# Antimalarial OSM-S-313 versus vehicle in Plasmodium falciparum-infected red blood cells

Trophozoite-stage Plasmodium falciparum 3D7 in human red blood cells were incubated for 5 h with 1 µM OSM-S-313, an active compound from an open-source antimalarial discovery series, or with DMSO, and cell pellets were profiled by HILIC LC-MS. A closely related but inactive analogue was tested alongside to separate effects of parasite killing from chemistry shared by the scaffold, and PfATP4 inhibitors were included as references.

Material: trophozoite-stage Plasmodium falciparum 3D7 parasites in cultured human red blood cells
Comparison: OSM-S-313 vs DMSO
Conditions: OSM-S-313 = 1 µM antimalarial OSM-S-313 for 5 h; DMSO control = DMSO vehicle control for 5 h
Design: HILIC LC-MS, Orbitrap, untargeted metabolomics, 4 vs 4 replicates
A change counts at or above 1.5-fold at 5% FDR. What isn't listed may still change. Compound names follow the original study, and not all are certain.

Of 448 compounds tested, 7 were higher and 24 lower in “OSM-S-313” than in “DMSO control”.

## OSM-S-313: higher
{"Metabolite": "Dihydroxyacetone phosphate", "Factor": "3.3×", "Replicates agreeing": "4/4"}
{"Metabolite": "LPS 18:1", "Factor": "2.3×", "Replicates agreeing": "4/4"}
{"Metabolite": "Cytidine", "Factor": "2×", "Replicates agreeing": "4/4"}
{"Metabolite": "Nicotinic acid", "Factor": "1.8×", "Replicates agreeing": "4/4"}
{"Metabolite": "LPS 18:2", "Factor": "1.8×", "Replicates agreeing": "4/4"}
{"Metabolite": "Glycerol 3-phosphate", "Factor": "1.5×", "Replicates agreeing": "4/4"}
{"Metabolite": "Arg-Phe-Phe-Arg", "Factor": "1.5×", "Replicates agreeing": "4/4"}

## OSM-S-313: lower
{"Compound": "Ala-Pro", "Factor": "15×", "Replicates agreeing": "4/4"}
{"Compound": "Aspartylproline", "Factor": "11×", "Replicates agreeing": "4/4"}
{"Compound": "Threonyl-Proline", "Factor": "5.3×", "Replicates agreeing": "4/4"}
{"Compound": "S-Methyl-5-thio-D-ribose 1-phosphate", "Factor": "4.9×", "Replicates agreeing": "4/4"}
{"Compound": "Dihydrothymidine", "Factor": "4.5×", "Replicates agreeing": "4/4"}
{"Compound": "Pipecolic acid", "Factor": "4×", "Replicates agreeing": "4/4"}
{"Compound": "Sedoheptulose 7-phosphate", "Factor": "3.7×", "Replicates agreeing": "4/4"}
{"Compound": "1,2-Dihydroxy-5-(methylthio)pent-1-en-3-one", "Factor": "3.3×", "Replicates agreeing": "4/4"}
{"Compound": "4'-Phosphopantothenic acid", "Factor": "2.6×", "Replicates agreeing": "4/4"}
{"Compound": "N-Succinylglutamic acid", "Factor": "2.6×", "Replicates agreeing": "4/4"}
{"Compound": "beta-Aspartylglutamic acid", "Factor": "2.3×", "Replicates agreeing": "4/4"}
{"Compound": "Acetyl phosphate", "Factor": "1.9×", "Replicates agreeing": "4/4"}
{"Compound": "Lys-Ser", "Factor": "1.7×", "Replicates agreeing": "4/4"}
{"Compound": "Glu-Thr", "Factor": "1.7×", "Replicates agreeing": "4/4"}
{"Compound": "2-Oxoglutaric acid", "Factor": "1.6×", "Replicates agreeing": "4/4"}
{"Compound": "PG 34:1", "Factor": "1.6×", "Replicates agreeing": "4/4"}
{"Compound": "Phosphoethanolamine", "Factor": "1.5×", "Replicates agreeing": "4/4"}

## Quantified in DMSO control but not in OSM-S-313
{"Compound": "Ala-Glu-Glu-His", "Replicates detected": "4/4"}
{"Compound": "Ala-Lys-Lys-Asp", "Replicates detected": "4/4"}
{"Compound": "Asn-Gly-Pro-Pro", "Replicates detected": "4/4"}
{"Compound": "Asn-Leu-Pro-Pro", "Replicates detected": "4/4"}
{"Compound": "Lys-Pro", "Replicates detected": "4/4"}
{"Compound": "Glu-Glu-Pro", "Replicates detected": "4/4"}
{"Compound": "Ala-Gly-Ser", "Replicates detected": "4/4"}

Small proline-containing peptides likely derived from haemoglobin digestion (Ala-Pro, Asp-Pro, Thr-Pro) fall many-fold, while dihydroxyacetone phosphate and glycerol 3-phosphate increase, a pattern previously associated with inhibitors of the sodium pump PfATP4. Peptide identities are assigned from accurate mass and should be treated as tentative.